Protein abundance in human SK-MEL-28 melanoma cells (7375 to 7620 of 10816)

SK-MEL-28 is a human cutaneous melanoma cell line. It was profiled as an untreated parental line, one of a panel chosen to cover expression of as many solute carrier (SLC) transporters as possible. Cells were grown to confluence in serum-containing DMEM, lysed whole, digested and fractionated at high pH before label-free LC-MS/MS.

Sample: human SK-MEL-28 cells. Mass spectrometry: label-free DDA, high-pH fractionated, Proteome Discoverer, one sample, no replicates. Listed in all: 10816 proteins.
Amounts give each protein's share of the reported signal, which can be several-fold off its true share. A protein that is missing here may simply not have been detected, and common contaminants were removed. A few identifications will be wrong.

| gene | name | share (ppm) |
| --- | --- | --- |
| TOPORS | E3 ubiquitin-protein ligase Topors | 3.7 |
| SERPINF1 | Pigment epithelium-derived factor | 3.6 |
| SAC3D1 | SAC3 domain-containing protein 1 | 3.6 |
| HYI | Putative hydroxypyruvate isomerase | 3.6 |
| TBL1X | F-box-like/WD repeat-containing protein TBL1X | 3.6 |
| STAT5B | Signal transducer and activator of transcription 5B | 3.6 |
| NR4A3 | Nuclear receptor subfamily 4 group A member 3 | 3.6 |
| MYSM1 | Deubiquitinase MYSM1 | 3.6 |
| ZNF532 | Zinc finger protein 532 | 3.6 |
| GAS2 | Growth arrest-specific protein 2 | 3.6 |
| ITGA8 | Integrin alpha-8 | 3.6 |
| TULP3 | Tubby-related protein 3 | 3.6 |
| NBL1 | Neuroblastoma suppressor of tumorigenicity 1 | 3.6 |
| SAMD10 | Sterile alpha motif domain-containing protein 10 | 3.6 |
| SESTD1 | SEC14 domain and spectrin repeat-containing protein 1 | 3.6 |
| CCDC77 | Coiled-coil domain-containing protein 77 | 3.6 |
| PLEKHM1 | Pleckstrin homology domain-containing family M member 1 | 3.6 |
| CRADD | Death domain-containing protein CRADD | 3.6 |
| MUC6 | Mucin-6 | 3.6 |
| TMEM120B | Transmembrane protein 120B | 3.6 |
| TBPL1 | TATA box-binding protein-like 1 | 3.6 |
| IFT56 | Intraflagellar transport protein 56 | 3.6 |
| SLC25A40 | Mitochondrial glutathione transporter SLC25A40 | 3.6 |
| USP30 | Ubiquitin carboxyl-terminal hydrolase 30 | 3.6 |
| GABARAPL1 | Gamma-aminobutyric acid receptor-associated protein-like 1 | 3.6 |
| NCAM1 | Neural cell adhesion molecule 1 | 3.6 |
| ANO8 | Anoctamin-8 | 3.6 |
| PARD6G | Partitioning defective 6 homolog gamma | 3.6 |
| RBM18 | Probable RNA-binding protein 18 | 3.6 |
| EXTL3 | Exostosin-like 3 | 3.6 |
| HLA-B | HLA class I histocompatibility antigen, B alpha chain | 3.6 |
| ARL14EP | ARL14 effector protein | 3.6 |
| PLXDC2 | Plexin domain-containing protein 2 | 3.6 |
| SH3BP5L | SH3 domain-binding protein 5-like | 3.6 |
| TRAF5 | TNF receptor-associated factor 5 | 3.6 |
| R3HDM2 | R3H domain-containing protein 2 | 3.5 |
| ASF1A | Histone chaperone ASF1A | 3.5 |
| CNTLN | Centlein | 3.5 |
| RNF11 | RING finger protein 11 | 3.5 |
| VAV3 | Guanine nucleotide exchange factor VAV3 | 3.5 |
| GATAD1 | GATA zinc finger domain-containing protein 1 | 3.5 |
| RAD51B | DNA repair protein RAD51 homolog 2 | 3.5 |
| HFE | Hereditary hemochromatosis protein | 3.5 |
| PUS10 | tRNA pseudouridine synthase Pus10 | 3.5 |
| ATXN1L | Ataxin-1-like | 3.5 |
| FAM107B | Protein FAM107B | 3.5 |
| ZNF14 | Zinc finger protein 14 | 3.5 |
| ZNF524 | Zinc finger protein 524 | 3.5 |
| ITGA9 | Integrin alpha-9 | 3.5 |
| CDH1 | Cadherin-1 | 3.5 |
| HEXIM2 | Protein HEXIM2 | 3.5 |
| CNOT6 | CCR4-NOT transcription complex subunit 6 | 3.5 |
| PAGR1 | PAXIP1-associated glutamate-rich protein 1 | 3.5 |
| ACVR1 | Activin receptor type-1 | 3.5 |
| PCLO | Protein piccolo | 3.5 |
| LRRC49 | Leucine-rich repeat-containing protein 49 | 3.5 |
| CRCP | DNA-directed RNA polymerase III subunit RPC9 | 3.5 |
| FBXL17 | F-box/LRR-repeat protein 17 | 3.5 |
| SARAF | Store-operated calcium entry-associated regulatory factor | 3.5 |
| SAV1 | Protein salvador homolog 1 | 3.5 |
| APOL1 | Apolipoprotein L1 | 3.5 |
| FAM171A1 | Protein FAM171A1 | 3.5 |
| ICE2 | Little elongation complex subunit 2 | 3.5 |
| TRPC4AP | Short transient receptor potential channel 4-associated protein | 3.5 |
| ITM2B | Integral membrane protein 2B | 3.5 |
| LIMD2 | LIM domain-containing protein 2 | 3.5 |
| UBE2D2 | Ubiquitin-conjugating enzyme E2 D2 | 3.5 |
| UQCC3 | Ubiquinol-cytochrome-c reductase complex assembly factor 3 | 3.5 |
| GEMIN8 | Gem-associated protein 8 | 3.5 |
| MRNIP | MRN complex-interacting protein | 3.5 |
| GPN2 | GPN-loop GTPase 2 | 3.5 |
| PPM1L | Protein phosphatase 1L | 3.5 |
| TEC | Tyrosine-protein kinase Tec | 3.5 |
| ZBTB14 | Zinc finger and BTB domain-containing protein 14 | 3.5 |
| RADX | RPA-related protein RADX | 3.5 |
| HRH1 | Histamine H1 receptor | 3.5 |
| MBNL2 | Muscleblind-like protein 2 | 3.5 |
| DNAL1 | Dynein axonemal light chain 1 | 3.5 |
| COL14A1 | Collagen alpha-1(XIV) chain | 3.5 |
| TMOD1 | Tropomodulin-1 | 3.5 |
| MYO7B | Unconventional myosin-VIIb | 3.4 |
| DPH3 | Diphthamide biosynthesis protein 3 | 3.4 |
| EAPP | E2F-associated phosphoprotein | 3.4 |
| B3GNTL1 | Queuosine-tRNA galactosyltransferase | 3.4 |
| ANKRD46 | Ankyrin repeat domain-containing protein 46 | 3.4 |
| BDP1 | Transcription factor TFIIIB component B'' homolog | 3.4 |
| OCA2 | P protein | 3.4 |
| MGST2 | Microsomal glutathione S-transferase 2 | 3.4 |
| DIS3L | DIS3-like exonuclease 1 | 3.4 |
| HMGXB3 | HMG domain-containing protein 3 | 3.4 |
| LGALS8 | Galectin-8 | 3.4 |
| SPON2 | Spondin-2 | 3.4 |
| SNAPC5 | snRNA-activating protein complex subunit 5 | 3.4 |
| GSTT1 | Glutathione S-transferase theta-1 | 3.4 |
| COBL | Protein cordon-bleu | 3.4 |
| PDE5A | cGMP-specific 3',5'-cyclic phosphodiesterase | 3.4 |
| MACIR | Macrophage immunometabolism regulator | 3.4 |
| THUMPD2 | U6 snRNA (guanine-N(2))-methyltransferase THUMPD2 | 3.4 |
| BMAL1 | Basic helix-loop-helix ARNT-like protein 1 | 3.4 |
| CERS5 | Ceramide synthase 5 | 3.4 |
| OVOL2 | Transcription factor Ovo-like 2 | 3.4 |
| NUDT14 | Uridine diphosphate glucose pyrophosphatase NUDT14 | 3.4 |
| DENND1A | DENN domain-containing protein 1A | 3.4 |
| CALB2 | Calretinin | 3.4 |
| BAHD1 | Bromo adjacent homology domain-containing 1 protein | 3.4 |
| RAB11FIP2 | Rab11 family-interacting protein 2 | 3.4 |
| RHOBTB3 | Rho-related BTB domain-containing protein 3 | 3.4 |
| SLF2 | SMC5-SMC6 complex localization factor protein 2 | 3.4 |
| MCM9 | DNA helicase MCM9 | 3.4 |
| CCDC141 | Coiled-coil domain-containing protein 141 | 3.4 |
| DALRD3 | DALR anticodon-binding domain-containing protein 3 | 3.4 |
| NAA40 | N-alpha-acetyltransferase 40 | 3.4 |
| H2AC25 | Histone H2A type 3 | 3.4 |
| MEGF9 | Multiple epidermal growth factor-like domains protein 9 | 3.4 |
| HDAC8 | Histone deacetylase 8 | 3.4 |
| GALNT12 | Polypeptide N-acetylgalactosaminyltransferase 12 | 3.4 |
| NPHP4 | Nephrocystin-4 | 3.4 |
| NR2C1 | Nuclear receptor subfamily 2 group C member 1 | 3.4 |
| GREB1L | GREB1-like protein | 3.4 |
| CYBC1 | Cytochrome b-245 chaperone 1 | 3.4 |
| PLEK2 | Pleckstrin-2 | 3.4 |
| REV3L | DNA polymerase zeta catalytic subunit | 3.4 |
| MRS2 | Magnesium transporter MRS2 homolog, mitochondrial | 3.4 |
| PTPRE | Receptor-type tyrosine-protein phosphatase epsilon | 3.4 |
| SUMF1 | Formylglycine-generating enzyme | 3.4 |
| THEMIS2 | Protein THEMIS2 | 3.4 |
| IPPK | Inositol-pentakisphosphate 2-kinase | 3.4 |
| CASP8AP2 | CASP8-associated protein 2 | 3.3 |
| FBRSL1 | Fibrosin-1-like protein | 3.3 |
| CES3 | Carboxylesterase 3 | 3.3 |
| MRPL35 | Large ribosomal subunit protein bL35m | 3.3 |
| ARSL | Arylsulfatase L | 3.3 |
| LARP1B | La-related protein 1B | 3.3 |
| TAF3 | Transcription initiation factor TFIID subunit 3 | 3.3 |
| BRMS1 | Breast cancer metastasis-suppressor 1 | 3.3 |
| HACD1 | Very-long-chain (3R)-3-hydroxyacyl-CoA dehydratase 1 | 3.3 |
| CDK14 | Cyclin-dependent kinase 14 | 3.3 |
| MTF1 | Metal regulatory transcription factor 1 | 3.3 |
| LDLRAD3 | Low-density lipoprotein receptor class A domain-containing protein 3 | 3.3 |
| CLGN | Calmegin | 3.3 |
| COL5A1 | Collagen alpha-1(V) chain | 3.3 |
| ADAT2 | tRNA-specific adenosine deaminase 2 | 3.3 |
| ARHGAP10 | Rho GTPase-activating protein 10 | 3.3 |
| GAB1 | GRB2-associated-binding protein 1 | 3.3 |
| KCNB1 | Potassium voltage-gated channel subfamily B member 1 | 3.3 |
| MON1A | Vacuolar fusion protein MON1 homolog A | 3.3 |
| ZDHHC8 | Palmitoyltransferase ZDHHC8 | 3.3 |
| TMEM168 | Transmembrane protein 168 | 3.3 |
| BTBD1 | BTB/POZ domain-containing protein 1 | 3.3 |
| CDKN3 | Cyclin-dependent kinase inhibitor 3 | 3.3 |
| RRAS | Ras-related protein R-Ras | 3.3 |
| CEP57 | Centrosomal protein of 57 kDa | 3.3 |
| C1GALT1C1 | C1GALT1-specific chaperone 1 | 3.3 |
| BICRA | BRD4-interacting chromatin-remodeling complex-associated protein | 3.3 |
| MICB | MHC class I polypeptide-related sequence B | 3.3 |
| TMEM51 | Transmembrane protein 51 | 3.3 |
| LMX1B | LIM homeobox transcription factor 1-beta | 3.3 |
| MZT1 | Mitotic-spindle organizing protein 1 | 3.3 |
| TNFRSF14 | Tumor necrosis factor receptor superfamily member 14 | 3.3 |
| LIN37 | Protein lin-37 homolog | 3.3 |
| POLR1H | DNA-directed RNA polymerase I subunit RPA12 | 3.3 |
| MEX3C | RNA-binding E3 ubiquitin-protein ligase MEX3C | 3.3 |
| AMMECR1L | AMMECR1-like protein | 3.3 |
| CELSR2 | Cadherin EGF LAG seven-pass G-type receptor 2 | 3.3 |
| FAM3D | Protein FAM3D | 3.3 |
| COL6A2 | Collagen alpha-2(VI) chain | 3.3 |
| SP2 | Transcription factor Sp2 | 3.3 |
| TRAF1 | TNF receptor-associated factor 1 | 3.3 |
| GET1 | Guided entry of tail-anchored proteins factor 1 | 3.3 |
| ENKD1 | Enkurin domain-containing protein 1 | 3.3 |
| CLCN6 | H(+)/Cl(-) exchange transporter 6 | 3.3 |
| MPC1 | Mitochondrial pyruvate carrier 1 | 3.2 |
| BICC1 | Protein bicaudal C homolog 1 | 3.2 |
| PKNOX1 | Homeobox protein PKNOX1 | 3.2 |
| ZNF250 | Zinc finger protein 250 | 3.2 |
| HIGD2A | HIG1 domain family member 2A, mitochondrial | 3.2 |
| ATP10B | Phospholipid-transporting ATPase VB | 3.2 |
| SLC25A30 | Kidney mitochondrial carrier protein 1 | 3.2 |
| BOK | Bcl-2-related ovarian killer protein | 3.2 |
| NKIRAS2 | NF-kappa-B inhibitor-interacting Ras-like protein 2 | 3.2 |
| MBNL3 | Muscleblind-like protein 3 | 3.2 |
| CTDNEP1 | CTD nuclear envelope phosphatase 1 | 3.2 |
| ARL6IP6 | ADP-ribosylation factor-like protein 6-interacting protein 6 | 3.2 |
| TLCD3A | TLC domain-containing protein 3A | 3.2 |
| CCDC18 | Coiled-coil domain-containing protein 18 | 3.2 |
| RASSF7 | Ras association domain-containing protein 7 | 3.2 |
| TYW1 | S-adenosyl-L-methionine-dependent tRNA 4-demethylwyosine synthase TYW1 | 3.2 |
| APBA3 | Amyloid-beta A4 precursor protein-binding family A member 3 | 3.2 |
| RNF141 | RING finger protein 141 | 3.2 |
| ELOVL5 | Very long chain fatty acid elongase 5 | 3.2 |
| FIZ1 | Flt3-interacting zinc finger protein 1 | 3.2 |
| SNAPC1 | snRNA-activating protein complex subunit 1 | 3.2 |
| SPOP | Speckle-type POZ protein | 3.2 |
| PIGX | GPI alpha-1,4-mannosyltransferase I, stabilizing subunit | 3.2 |
| PLEKHA8 | Pleckstrin homology domain-containing family A member 8 | 3.2 |
| VSNL1 | Visinin-like protein 1 | 3.2 |
| ADNP2 | Activity-dependent neuroprotector homeobox protein 2 | 3.2 |
| ZNF165 | Zinc finger protein 165 | 3.2 |
| OSER1 | Oxidative stress-responsive serine-rich protein 1 | 3.2 |
| MAP7D2 | MAP7 domain-containing protein 2 | 3.2 |
| ARHGAP45 | Rho GTPase-activating protein 45 | 3.2 |
| SCARA3 | Scavenger receptor class A member 3 | 3.2 |
| SRSF8 | Serine/arginine-rich splicing factor 8 | 3.2 |
| IVL | Involucrin | 3.2 |
| CNTRL | Centriolin | 3.2 |
| CDH3 | Cadherin-3 | 3.2 |
| PPP1R13B | Apoptosis-stimulating of p53 protein 1 | 3.2 |
| NSUN3 | tRNA (cytosine(34)-C(5))-methyltransferase, mitochondrial | 3.2 |
| IL1B | Interleukin-1 beta | 3.2 |
| FBXO46 | F-box only protein 46 | 3.2 |
| SNRNP48 | U11/U12 small nuclear ribonucleoprotein 48 kDa protein | 3.2 |
| GPR108 | Protein GPR108 | 3.2 |
| RHBDD1 | Rhomboid-related protein 4 | 3.1 |
| JUN | Transcription factor Jun | 3.1 |
| SNX16 | Sorting nexin-16 | 3.1 |
| BTBD9 | BTB/POZ domain-containing protein 9 | 3.1 |
| SGSM3 | Small G protein signaling modulator 3 | 3.1 |
| ZNF358 | Zinc finger protein 358 | 3.1 |
| ZNF335 | Zinc finger protein 335 | 3.1 |
| ESRP2 | Epithelial splicing regulatory protein 2 | 3.1 |
| HEMK2 | Methyltransferase HEMK2 | 3.1 |
| ZNF652 | Zinc finger protein 652 | 3.1 |
| RXRA | Retinoic acid receptor RXR-alpha | 3.1 |
| UGT1A6 | UDP-glucuronosyltransferase 1A6 | 3.1 |
| TMEM160 | Transmembrane protein 160 | 3.1 |
| MBOAT2 | Membrane-bound glycerophospholipid O-acyltransferase 2 | 3.1 |
| MFSD4B | Sodium-dependent glucose transporter 1 | 3.1 |
| ESCO1 | N-acetyltransferase ESCO1 | 3.1 |
| ULK1 | Serine/threonine-protein kinase ULK1 | 3.1 |
| CAV2 | Caveolin-2 | 3.1 |
| ULBP2 | UL16-binding protein 2 | 3.1 |
| TNIP2 | TNFAIP3-interacting protein 2 | 3.1 |
| PHLDA2 | Pleckstrin homology-like domain family A member 2 | 3.1 |
| PAQR3 | Progestin and adipoQ receptor family member 3 | 3.1 |
| METTL25B | Methyltransferase-like protein 25B | 3.1 |
| GPANK1 | G patch domain and ankyrin repeat-containing protein 1 | 3.1 |
| BTRC | F-box/WD repeat-containing protein 1A | 3.1 |
| CA5B | Carbonic anhydrase 5B, mitochondrial | 3.1 |
| PRICKLE3 | Prickle planar cell polarity protein 3 | 3.1 |
| ATF6 | Cyclic AMP-dependent transcription factor ATF-6 alpha | 3.1 |
| YAE1 | Protein YAE1 homolog | 3.1 |
| IDS | Iduronate 2-sulfatase | 3.1 |
| NRIP1 | Nuclear receptor-interacting protein 1 | 3.1 |
| SCAI | Protein SCAI | 3.1 |
| FBP1 | Fructose-1,6-bisphosphatase 1 | 3.1 |
| CACNA2D1 | Voltage-dependent calcium channel subunit alpha-2/delta-1 | 3.1 |